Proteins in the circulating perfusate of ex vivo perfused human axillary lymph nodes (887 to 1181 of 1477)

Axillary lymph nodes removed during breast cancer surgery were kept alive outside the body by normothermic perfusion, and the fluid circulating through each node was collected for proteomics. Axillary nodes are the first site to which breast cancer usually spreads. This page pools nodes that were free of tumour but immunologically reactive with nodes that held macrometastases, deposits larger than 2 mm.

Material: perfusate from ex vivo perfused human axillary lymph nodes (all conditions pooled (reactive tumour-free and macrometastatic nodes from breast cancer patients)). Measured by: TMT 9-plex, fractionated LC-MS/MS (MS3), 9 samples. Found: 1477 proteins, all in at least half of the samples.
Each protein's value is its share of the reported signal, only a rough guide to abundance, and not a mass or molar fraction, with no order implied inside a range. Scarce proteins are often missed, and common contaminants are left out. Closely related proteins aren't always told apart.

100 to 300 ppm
ACIN1; ADH7; AK2; ALDH4A1; ANXA7; AP3B1; APOC2; APOC3; ARPC3; CAP2; CAPRIN1.
CAPZA2; CCS; CHMP4A; COPG1; COPS5; COX6B1; CRIP2; CTSS; CTSZ; CTTN; CUL3.
DCTN3; DSP; ERH; ETFA; EVL; FCGBP; FN3K; GBE1; GNAI2; GOLGB1; GPX1.
HMOX1; HNRNPH1; HNRNPUL2; IGHV1-3; IGHV3-43; IGKV3D-11; IGLV2-18; LAMP1; LANCL1; MAOA; MAPK1.
MLEC; MMRN1; MYH2; MYL11; NACA; NARS1; NEDD8; NHERF1; NUP214; PAK2; PALLD.
PFKL; PGRMC2; PIP4K2A; PPIE; PPIF; PPIL3; PRPS1; PTBP1; RAB11B; RAB2A; RETSAT.
RPS2; RUVBL1; SAMHD1; SELENOP; SEPTIN9; SERPINB9; SHMT1; SLPI; SMARCC2; SNX6; STX7.
THBS2.

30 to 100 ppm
ACADVL; ACAT2; ACSL3; ACTR2; ADA2; ADIPOQ; ADSL; AKR7A2; ALDH3A2; ANG; ANP32E; ANXA11; AP1B1; APBB1IP; APIP; APOM; ARG1.
ARHGAP30; ASPN; ATP2B1; ATP5PD; ATP6V1A; BUB3; C1QA; C4BPB; C8G; C9orf40; CCDC80; CCN5; CD109; CD14; CD302; CD47; CIRBP.
CKAP4; CMPK1; COLEC12; COPE; CRTAC1; CSPG4; CTHRC1; DCPS; DCUN1D1; DCXR; DDX17; DDX39B; DDX3X; DECR1; DNAJB11; DNAJC9; DNPH1.
DPP7; DYNLL2; ECH1; EIF3A; EIF3B; EIF3D; EIF4A2; EIF5; EIF6; ELOC; EPB41L3; ERAP1; ERP29; F5; FABP3; FAHD1; FAM120A.
FN3KRP; FNDC1; G6PD; GALNS; GLUL; GNAI1; GNAI3; GNAS; GNB1; GNB2; GPT; GSTM1; HBZ; HDGFL2; HDHD2; HIBCH; HLA-A.
HLA-DPB1; HNRNPDL; HNRNPL; HNRNPM; IGHV1-24; IGHV1-69; IGHV1-8; IGHV2-70D; IGKV1D-33; IGKV3D-15; IGLV3-16; INHBA; IQGAP2; ITGA2B; KANK3; KANK4; KPNA4.
LAMP2; LGALS3; MAN2B1; MAP2K3; MAP7D1; MASP1; MBL2; MDK; MECP2; MGST1; MMP1; MRAS; MT2A; MYDGF; MYH1; MYH7; NAGA.
NANS; NAP1L1; NAP1L4; NDUFS8; NPM1; NSF; NT5DC1; OLFML3; OPTN; PABPC1; PABPN1; PALMD; PARP1; PCDH1; PDLIM5; PDXDC1; PGP.
PIGR; PITPNA; PLEK; PLPBP; POR; PPM1A; PPM1B; PPM1F; PPME1; PPP1R7; PPP2CB; PSAT1; PSMB10; PSMB9; PSMC5; PSMD11; PTER.
PTGDS; PTGES3; PTGIS; PTX3; PURA; QDPR; RABEP1; RAC2; RAP1B; RCC2; RHAG; RNASE4; RNPEP; RPA1; RPL17; RPL18A; RPL7.
RPN1; RPS12; RPS28; RPS4X; RPS8; RPSA; RRAS; RUVBL2; S100B; SARS1; SASH3; SEC31A; SERPINE1; SF3A1; SFN; SLC25A24; SMTN.
SORBS3; SRGN; STXBP1; SYAP1; TAF15; TATDN1; TES; TFG; THRAP3; TIMP1; TMED2; TMOD2; TNNC2; TRIM28; TSN; TUBA4A; TXNDC17.
U2AF2; UBFD1; UCHL3; UROD; USO1; VAPB; VDAC2; VIT; VSIG4; WFS1; WNK1; XPO1; YKT6.